== APZ42_012358 – ATP-binding cassette sub-family F member, Daphnia magna ==

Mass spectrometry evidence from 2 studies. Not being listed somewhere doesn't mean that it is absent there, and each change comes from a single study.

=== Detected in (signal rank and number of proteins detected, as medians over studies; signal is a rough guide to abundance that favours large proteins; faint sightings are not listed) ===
* whole organism  no. 1100 of 2300 (1 study)
* gut  no. 1800 of 5000 (1 study)
* whole body  no. 1800 of 4400 (1 study)